eIF3-S8, Eukaryotic translation initiation factor 3 subunit C, Aedes aegypti [Q17Q06]

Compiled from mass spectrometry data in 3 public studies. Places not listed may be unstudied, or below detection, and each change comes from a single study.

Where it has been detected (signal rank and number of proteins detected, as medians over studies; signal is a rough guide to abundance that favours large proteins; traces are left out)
- midgut [rank 320 of 2900 (1 study)]
- Aag-2 cells [rank 250 of 1400 (1 study)]
- Aag-2 cells (Aedes aegypti with Chikungunya virus) [rank 240 of 1300 (1 study)]
- testis (Aedes aegypti with Wolbachia pipientis) [rank 420 of 2400 (1 study)]
- embryo (Aedes aegypti with Wolbachia pipientis) [rank 300 of 1000 (1 study)]